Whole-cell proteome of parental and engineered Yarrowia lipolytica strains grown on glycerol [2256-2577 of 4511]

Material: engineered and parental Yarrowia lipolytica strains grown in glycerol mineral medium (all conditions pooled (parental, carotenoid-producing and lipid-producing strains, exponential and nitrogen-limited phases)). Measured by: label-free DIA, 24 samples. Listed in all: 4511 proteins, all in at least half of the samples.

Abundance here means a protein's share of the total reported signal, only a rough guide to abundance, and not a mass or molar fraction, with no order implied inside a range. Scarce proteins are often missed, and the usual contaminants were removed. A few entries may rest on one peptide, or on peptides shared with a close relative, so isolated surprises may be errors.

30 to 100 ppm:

| Gene | Protein |
| --- | --- |
| AIM11 |  |
| ALG11 |  |
| ALO1 |  |
| ATG18 |  |
| ATM1 |  |
| ATP25 |  |
| B0I71DRAFT_101126 | HMG box domain-containing protein |
| B0I71DRAFT_102410 | P-loop containing nucleoside triphosphate hydrolase protein |
| B0I71DRAFT_104331 | RRM domain-containing protein |
| B0I71DRAFT_10435 | WD40-repeat-containing domain protein |
| B0I71DRAFT_10753 | TAFII55 protein conserved region-domain-containing protein |
| B0I71DRAFT_10870 | non-specific serine/threonine protein kinase |
| B0I71DRAFT_113171 | Uncharacterized protein |
| B0I71DRAFT_116149 | Increased loss of mitochondrial DNA protein 1 |
| B0I71DRAFT_120034 | Amino acid permease-domain-containing protein |
| B0I71DRAFT_126108 | Vacuolar segregation subunit 7-domain-containing protein |
| B0I71DRAFT_126149 | Protein GLC8 |
| B0I71DRAFT_126172 | Phosphoribulokinase/uridine kinase domain-containing protein |
| B0I71DRAFT_126207 | Protein phosphatase PP2A regulatory subunit B |
| B0I71DRAFT_126218 | Transcription factor PAP1-domain-containing protein |
| B0I71DRAFT_126265 | Symplekin/Pta1 N-terminal domain-containing protein |
| B0I71DRAFT_126274 | DNL zinc finger-domain-containing protein |
| B0I71DRAFT_126312 | Small ribosomal subunit protein bS6m |
| B0I71DRAFT_126386 | Cell wall mannoprotein 1 |
| B0I71DRAFT_126454 | superoxide dismutase |
| B0I71DRAFT_126472 | RRM domain-containing protein |
| B0I71DRAFT_126558 | Uncharacterized protein |
| B0I71DRAFT_126630 | TauD/TfdA-like domain-containing protein |
| B0I71DRAFT_126701 | Uncharacterized protein |
| B0I71DRAFT_126809 | Putative peptidase family-domain-containing protein |
| B0I71DRAFT_126867 | Mitochondrial inner membrane translocase subunit Tim17/Tim22/Tim23/peroxisomal protein PMP24 |
| B0I71DRAFT_126904 | ER membrane protein complex subunit 1 |
| B0I71DRAFT_126947 | Sorting nexin-4 |
| B0I71DRAFT_127035 | 60S ribosomal export protein NMD3 |
| B0I71DRAFT_127071 | Uncharacterized protein |
| B0I71DRAFT_127078 | Triose-phosphate transporter family-domain-containing protein |
| B0I71DRAFT_127144 | DNA 3'-5' helicase |
| B0I71DRAFT_127268 | RNase P subunit Pop3-domain-containing protein |
| B0I71DRAFT_127272 | Replication factor C subunit 4 |
| B0I71DRAFT_127313 | Ribonuclease-III-like-domain-containing protein |
| B0I71DRAFT_127506 | mitogen-activated protein kinase kinase |
| B0I71DRAFT_127519 | Uncharacterized protein |
| B0I71DRAFT_127646 | ClpP/crotonase-like domain-containing protein |
| B0I71DRAFT_127685 | C2H2-type domain-containing protein |
| B0I71DRAFT_127777 | Mitochondrial escape protein 2 |
| B0I71DRAFT_127779 | Phosphatidic acid phosphatase type 2/haloperoxidase domain-containing protein |
| B0I71DRAFT_127815 | HIT-like domain-containing protein |
| B0I71DRAFT_127901 | SPX domain-domain-containing protein |
| B0I71DRAFT_128181 | Uncharacterized protein |
| B0I71DRAFT_128199 | Uncharacterized protein |
| B0I71DRAFT_128359 | non-specific serine/threonine protein kinase |
| B0I71DRAFT_128532 | Uncharacterized protein |
| B0I71DRAFT_128552 | Holocytochrome c-type synthase |
| B0I71DRAFT_128583 | Alpha/Beta hydrolase protein |
| B0I71DRAFT_128612 | COP9 signalosome complex subunit 3 N-terminal helical repeats domain-containing protein |
| B0I71DRAFT_128688 | Signal recognition particle receptor subunit alpha homolog |
| B0I71DRAFT_128710 | Acyl-CoA dehydrogenase/oxidase |
| B0I71DRAFT_128742 | Copper transport protein |
| B0I71DRAFT_128745 | Telomere stability and silencing-domain-containing protein |
| B0I71DRAFT_128789 | Chaperonin 10-like protein |
| B0I71DRAFT_128897 | Baeyer-Villiger monooxygenase |
| B0I71DRAFT_128926 | Armadillo-type protein |
| B0I71DRAFT_128943 | sphinganine-1-phosphate aldolase |
| B0I71DRAFT_128946 | Class II histone deacetylase complex subunits 2 and 3-domain-containing protein |
| B0I71DRAFT_129083 | NUDIX hydrolase domain-like protein |
| B0I71DRAFT_129100 | Regulator of chromosome condensation 1/beta-lactamase-inhibitor protein II |
| B0I71DRAFT_129126 | Uncharacterized protein |
| B0I71DRAFT_129183 | [RNA-polymerase]-subunit kinase |
| B0I71DRAFT_129231 | Ras family-domain-containing protein |
| B0I71DRAFT_129342 | Uncharacterized protein |
| B0I71DRAFT_129495 | Uncharacterized protein |
| B0I71DRAFT_129510 | HMG box domain-containing protein |
| B0I71DRAFT_129520 | DUF2433 domain-containing protein |
| B0I71DRAFT_129652 | Uncharacterized protein |
| B0I71DRAFT_129700 | Replication factor C subunit 5 |
| B0I71DRAFT_129737 | THO complex, subunit THOC1 |
| B0I71DRAFT_129803 | Protein PBDC1 homolog |
| B0I71DRAFT_130000 | N-acetyltransferase domain-containing protein |
| B0I71DRAFT_130009 | Uncharacterized protein |
| B0I71DRAFT_130012 | Transcription elongation factor 1 homolog |
| B0I71DRAFT_130031 | Uncharacterized protein |
| B0I71DRAFT_130062 | Uncharacterized protein |
| B0I71DRAFT_130175 | serine--tRNA ligase |
| B0I71DRAFT_130259 | Uncharacterized protein |
| B0I71DRAFT_130312 | Peroxin-3 |
| B0I71DRAFT_130377 | Tetrapyrrole biosynthesis, uroporphyrinogen III synthase |
| B0I71DRAFT_130501 | Serine/threonine-protein phosphatase |
| B0I71DRAFT_130563 | Lethal giant larvae like, C-terminal-domain-containing protein |
| B0I71DRAFT_130596 | Nuclear pore complex component-domain-containing protein |
| B0I71DRAFT_130722 | Threonyl/alanyl tRNA synthetase |
| B0I71DRAFT_130733 | Ribonuclease H-like domain-containing protein |
| B0I71DRAFT_130768 | poly(A)-specific ribonuclease |
| B0I71DRAFT_130812 | Uncharacterized protein |
| B0I71DRAFT_130878 | DNA-directed RNA polymerase III subunit |
| B0I71DRAFT_131040 | Signal peptide peptidase-domain-containing protein |
| B0I71DRAFT_131181 | Enoyl reductase (ER) domain-containing protein |
| B0I71DRAFT_131183 | NRDE protein-domain-containing protein |
| B0I71DRAFT_131269 | Bola protein |
| B0I71DRAFT_131277 | Uncharacterized protein |
| B0I71DRAFT_131307 | Glucosamine 6-phosphate N-acetyltransferase |
| B0I71DRAFT_131319 | Translation machinery-associated protein 16 |
| B0I71DRAFT_131381 | Alpha-mannosidase |
| B0I71DRAFT_131523 | Zinc finger PHD-type domain-containing protein |
| B0I71DRAFT_131585 | NUDIX hydrolase domain-like protein |
| B0I71DRAFT_131659 | Uncharacterized protein |
| B0I71DRAFT_131724 | Phosphatase 2C-like domain-containing protein |
| B0I71DRAFT_131750 | Mitochondrial group I intron splicing factor CCM1 |
| B0I71DRAFT_131769 | Rab-GTPase-TBC domain-domain-containing protein |
| B0I71DRAFT_131810 | P-loop containing nucleoside triphosphate hydrolase protein |
| B0I71DRAFT_131832 | WW domain-containing protein |
| B0I71DRAFT_131891 | Protein CASP |
| B0I71DRAFT_131917 | Tryptophan--tRNA ligase, mitochondrial |
| B0I71DRAFT_132032 | Histone acetyltransferases subunit 3-domain-containing protein |
| B0I71DRAFT_132084 | Vacuolar protein sorting-associated protein 45 |
| B0I71DRAFT_132098 | Uncharacterized protein |
| B0I71DRAFT_132200 | Glycosyltransferase family 20-domain-containing protein |
| B0I71DRAFT_132223 | UBX domain-containing protein |
| B0I71DRAFT_132251 | Ribosomal RNA-processing protein 7-domain-containing protein |
| B0I71DRAFT_132317 | Histone deacetylase HDA1 |
| B0I71DRAFT_132382 | Uncharacterized protein |
| B0I71DRAFT_132521 | Beta-glucan synthesis-associated protein-domain-containing protein |
| B0I71DRAFT_132528 | Rho-type GTPase-activating protein 2 |
| B0I71DRAFT_132580 | Muts domain V-domain-containing protein |
| B0I71DRAFT_132710 | Thiaminase-2/PQQC domain-containing protein |
| B0I71DRAFT_132855 | Rab-GAP TBC domain-containing protein |
| B0I71DRAFT_132893 | Mitochondrial carrier domain-containing protein |
| B0I71DRAFT_132902 | Transmembrane amino acid transporter protein-domain-containing protein |
| B0I71DRAFT_132934 | Uncharacterized protein |
| B0I71DRAFT_133046 | COP9 signalosome complex subunit 4 |
| B0I71DRAFT_133191 | IPT/TIG domain-containing protein |
| B0I71DRAFT_133220 | Uncharacterized protein |
| B0I71DRAFT_133414 | Ribosome assembly protein 4 |
| B0I71DRAFT_133464 | Cation efflux family-domain-containing protein |
| B0I71DRAFT_133498 | Acyl-CoA N-acyltransferase |
| B0I71DRAFT_133568 | DUF7082 domain-containing protein |
| B0I71DRAFT_133615 | non-specific serine/threonine protein kinase |
| B0I71DRAFT_133644 | Peroxisomal biogenesis factor 11 |
| B0I71DRAFT_133684 | Armadillo-like helical domain-containing protein |
| B0I71DRAFT_133739 | Elongator complex protein 2 |
| B0I71DRAFT_133913 | Isoprenoid synthase domain-containing protein |
| B0I71DRAFT_133920 | 37S ribosomal protein S22 |
| B0I71DRAFT_133926 | Casein kinase II subunit alpha |
| B0I71DRAFT_134111 | Ubiquitin carboxyl-terminal hydrolase |
| B0I71DRAFT_134123 | SGS domain-domain-containing protein |
| B0I71DRAFT_134180 | Glutathione S-transferase |
| B0I71DRAFT_134192 | XAP5, circadian clock regulator-domain-containing protein |
| B0I71DRAFT_134232 | Major facilitator superfamily domain-containing protein |
| B0I71DRAFT_134243 | Uncharacterized protein |
| B0I71DRAFT_134245 | Cargo-transport protein YPP1 |
| B0I71DRAFT_134252 | Mitochondrial carrier domain-containing protein |
| B0I71DRAFT_134320 | RNA polymerase II transcription elongation factor-domain-containing protein |
| B0I71DRAFT_134416 | Putative death-receptor fusion protein-domain-containing protein |
| B0I71DRAFT_134448 | Transcription factor TFIID-domain-containing protein |
| B0I71DRAFT_134452 | NOT2/NOT3/NOT5 C-terminal domain-containing protein |
| B0I71DRAFT_134609 | Uncharacterized protein |
| B0I71DRAFT_134636 | Uncharacterized protein |
| B0I71DRAFT_134742 | AP complex subunit beta |
| B0I71DRAFT_134795 | Nucleoporin Nup186/Nup192/Nup205 |
| B0I71DRAFT_134819 | Fcf1-domain-containing protein |
| B0I71DRAFT_134860 | Uncharacterized protein |
| B0I71DRAFT_134897 | Proteasome stabiliser-domain-containing protein |
| B0I71DRAFT_134900 | Putative lipoate-protein ligase A |
| B0I71DRAFT_134978 | 2,5-diamino-6-ribosylamino-4(3H)-pyrimidinone 5'-phosphate reductase |
| B0I71DRAFT_135097 | Uncharacterized protein |
| B0I71DRAFT_135115 | HIT-like domain-containing protein |
| B0I71DRAFT_135217 | Transcription initiation factor TFIID subunit 1 histone acetyltransferase domain-containing protein |
| B0I71DRAFT_135228 | Uncharacterized protein |
| B0I71DRAFT_135264 | GTP cyclohydrolase 1 |
| B0I71DRAFT_135365 | beta-glucosidase |
| B0I71DRAFT_135369 | WD40-repeat-containing domain protein |
| B0I71DRAFT_135395 | Ubiquitin-conjugating enzyme/RWD-like protein |
| B0I71DRAFT_135470 | Phox homologous domain-containing protein |
| B0I71DRAFT_135571 | Protein-serine/threonine kinase |
| B0I71DRAFT_135635 | Uncharacterized protein |
| B0I71DRAFT_135656 | Uncharacterized protein |
| B0I71DRAFT_135710 | Emp24/gp25L/p24 family/GOLD-domain-containing protein |
| B0I71DRAFT_135855 | Major facilitator superfamily domain-containing protein |
| B0I71DRAFT_135901 | SH3 domain-containing protein |
| B0I71DRAFT_135940 | Vps51/Vps67-domain-containing protein |
| B0I71DRAFT_135950 | TFIIE alpha subunit-domain-containing protein |
| B0I71DRAFT_136008 | Cytochrome b5-like heme/steroid binding domain-containing protein |
| B0I71DRAFT_136009 | HECT-type E3 ubiquitin transferase |
| B0I71DRAFT_136022 | Cysteine proteinase 1, mitochondrial |
| B0I71DRAFT_136198 | Uncharacterized protein |
| B0I71DRAFT_136270 | ELMO/CED-12 family-domain-containing protein |
| B0I71DRAFT_136283 | Pre-mRNA-processing factor 39 |
| B0I71DRAFT_136284 | NADH:flavin oxidoreductase/NADH oxidase N-terminal domain-containing protein |
| B0I71DRAFT_136304 | BLOC-1-related complex subunit 5 |
| B0I71DRAFT_136441 | Armadillo-type protein |
| B0I71DRAFT_136479 | Mitochondrial carrier domain-containing protein |
| B0I71DRAFT_136516 | Major facilitator superfamily domain-containing protein |
| B0I71DRAFT_136544 | Protein FMP32, mitochondrial |
| B0I71DRAFT_136619 | dolichyl-phosphate beta-glucosyltransferase |
| B0I71DRAFT_136670 | Fatty acid hydroxylase domain-containing protein |
| B0I71DRAFT_136705 | Cns1/TTC4 wheel domain-containing protein |
| B0I71DRAFT_136862 | Cytochrome oxidase c subunit VIb-domain-containing protein |
| B0I71DRAFT_136870 | Uncharacterized protein |
| B0I71DRAFT_136926 | Globin-like protein |
| B0I71DRAFT_136975 | AMMECR1 domain-containing protein |
| B0I71DRAFT_137051 | U1 small nuclear ribonucleoprotein component SNU71 |
| B0I71DRAFT_137067 | Non-repetitive/WGA-negative nucleoporin C-terminal-domain-containing protein |
| B0I71DRAFT_137134 | DNA helicase |
| B0I71DRAFT_139202 | Longevity-assurance protein |
| B0I71DRAFT_154154 | Uncharacterized protein |
| B0I71DRAFT_156496 | FAD dependent oxidoreductase |
| B0I71DRAFT_156789 | Uncharacterized protein |
| B0I71DRAFT_157775 | P-loop containing nucleoside triphosphate hydrolase protein |
| B0I71DRAFT_159956 | Ubiquitin-like domain-containing protein |
| B0I71DRAFT_161890 | Nucleoporin protein Ndc1-Nup |
| B0I71DRAFT_162148 | Uncharacterized protein |
| B0I71DRAFT_162328 | Formate dehydrogenase |
| B0I71DRAFT_162376 | Armadillo-type protein |
| B0I71DRAFT_16292 | WHIM1 domain-containing protein |
| B0I71DRAFT_16349 | Uncharacterized protein |
| B0I71DRAFT_164312 | WD40-repeat-containing domain protein |
| B0I71DRAFT_165391 | Myb-like domain-containing protein |
| B0I71DRAFT_172128 | Cytokinesis protein sepA |
| B0I71DRAFT_177123 | isoleucine--tRNA ligase |
| B0I71DRAFT_20026 | diacylglycerol O-acyltransferase |
| B0I71DRAFT_23846 | Major facilitator superfamily domain-containing protein |
| B0I71DRAFT_23861 | NUC071 domain-domain-containing protein |
| B0I71DRAFT_27637 | Oxidoreductase |
| B0I71DRAFT_27661 | RRM domain-containing protein |
| B0I71DRAFT_28093 | Uncharacterized protein |
| B0I71DRAFT_29074 | Uncharacterized protein |
| B0I71DRAFT_29131 | Aspartic peptidase domain-containing protein |
| B0I71DRAFT_29888 | VPS4-associated protein 1 |
| B0I71DRAFT_30724 | Required for respiratory growth protein 9, mitochondrial |
| B0I71DRAFT_30764 | PAPA-1-like conserved region-domain-containing protein |
| B0I71DRAFT_31648 | Inosine/uridine-preferring nucleoside hydrolase domain-containing protein |
| B0I71DRAFT_38871 | Small GTPase superfamily |
| B0I71DRAFT_42202 | Phospholipid-transporting ATPase |
| B0I71DRAFT_42992 | Uncharacterized protein |
| B0I71DRAFT_43073 | Mitochondrial K+-H+ exchange-related-domain-containing protein |
| B0I71DRAFT_43446 | Triose-phosphate transporter family-domain-containing protein |
| B0I71DRAFT_44651 | Uncharacterized protein |
| B0I71DRAFT_47873 | Histidine phosphatase superfamily |
| B0I71DRAFT_81448 | Ino eighty subunit 1 |
| B0I71DRAFT_81560 | Uncharacterized protein |
| B0I71DRAFT_81561 | SCA7, zinc-binding domain-domain-containing protein |
| B0I71DRAFT_82366 | Uncharacterized protein |
| B0I71DRAFT_85565 | Ubiquitin thioesterase OTU |
| B0I71DRAFT_9207 | t-SNARE coiled-coil homology domain-containing protein |
| B0I71DRAFT_92655 | TauD/TfdA-like domain-containing protein |
| B0I71DRAFT_95378 | Serine/threonine-protein kinase RIO1 |
| B0I71DRAFT_97413 | t-SNARE coiled-coil homology domain-containing protein |
| CFT1 |  |
| CGI121 |  |
| CIA1 |  |
| CWC2 |  |
| DBP8 |  |
| DTD1 |  |
| EAF7 |  |
| ETT1 |  |
| EXO84 |  |
| GPI10 |  |
| HSV2 |  |
| JIP5 |  |
| LOC1 |  |
| ND4 |  |
| OCT1 |  |
| PAN3 |  |
| PFS2 |  |
| POX2 |  |
| PUS1 |  |
| RBD2 |  |
| RCF1 |  |
| RPB5 |  |
| RPL44 |  |
| SEC11 |  |
| set-2 |  |
| SPB4 |  |
| YAF9 |  |
| YALI0D16379g | Patatin-like phospholipase domain-containing protein YALI0D16379g |
| YALI0F23595g | Lon protease homolog 2, peroxisomal |
| YALI0_B05038g | YALI0B05038p |
| YALI0_B16822g | YALI0B16822p |
| YALI0_B22330g | YALI0B22330p |
| YALI0_C01617g | Phosphatidylinositol 4-kinase |
| YALI0_C07568g | YALI0C07568p |
| YALI0_C13090g | Galactokinase |
| YALI0_C15323g | Large ribosomal subunit protein bL33m |
| YALI0_C17567g | YALI0C17567p |
| YALI0_C17853g | YALI0C17853p |
| YALI0_C18051g | YALI0C18051p |
| YALI0_C19426g | YALI0C19426p |
| YALI0_D01045g | GTP-binding protein RHO1 |
| YALI0_D03619g | Probable methionine--tRNA ligase, mitochondrial |
| YALI0_D06435g | YALI0D06435p |
| YALI0_D07150g | YALI0D07150p |
| YALI0_D11044g | YALI0D11044p |
| YALI0_D11880g | YALI0D11880p |
| YALI0_D24629g | Acyl carrier protein |
| YALI0_E04873g | Protein SWT21 |
| YALI0_E09405g | Peroxisomal membrane protein PEX14 |
| YALI0_E20119g | peptide-methionine (S)-S-oxide reductase |
| YALI0_E28578g | YALI0E28578p |
| YALI0_E32461g | YALI0E32461p |
| YALI0_E33165g | YALI0E33165p |
| YALI0_F06259g | YALI0F06259p |
| YALI0_F09856g | YALI0F09856p |
| YALI0_F17468g | YALI0F17468p |
| YALI0_F18546g | YALI0F18546p |
| YALI0_F24563g | Nuclear pore complex protein Nup85 |
| YALI0_F27313g | Ubiquinone biosynthesis protein |
| YALI0_F27357g | Octanoyltransferase |
| YALI1_A00789g | Structural maintenance of chromosomes protein |
| YALI1_A09010g | Phosphatidylglycerol/phosphatidylinositol transfer protein |
| YALI1_A13555g | Antiviral helicase SKI2 |
| YALI1_B09837g | Elongation factor 1 alpha-like protein |
| YALI1_C18541g | Nudix hydrolase domain-containing protein |
| YALI1_C20559g | Transcription factor Opi1-domain-containing protein |
| YALI1_C21626g | Peptidyl-prolyl cis-trans isomerase |
| YALI1_D29215g | Uncharacterized protein |
| YALI1_D36215g | Fumarylacetoacetase |
| YALI1_E14164g | FAD/NAD(P)-binding domain-containing protein |
| YALI1_E14234g | Uncharacterized protein |
| YALI1_E19314g | AFG1-like ATPase-domain-containing protein |
| YALI1_E22303g | malate dehydrogenase (oxaloacetate-decarboxylating) |
| YALI1_E27041g | non-specific serine/threonine protein kinase |
| YALI1_E40471g | Chitobiosyldiphosphodolichol beta-mannosyltransferase |
| YSH1 |  |